# SRSF11 – Serine and arginine rich splicing factor 11 in Bos taurus [Q148M1]

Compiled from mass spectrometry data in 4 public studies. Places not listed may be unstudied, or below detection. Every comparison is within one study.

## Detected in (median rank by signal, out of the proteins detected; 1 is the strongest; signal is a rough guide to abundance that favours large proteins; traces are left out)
• MDBK cells (Bos taurus with Caprine alphaherpesvirus 1) — rank 1500 of 3100 (1 study)
• MDBK cells — rank 1500 of 3100 (1 study)
• blastocyst — rank 1300 of 2000 (1 study)
• granulosa cells — rank 1900 of 4100 (1 study)
• myoblasts — rank 2500 of 4800 (1 study)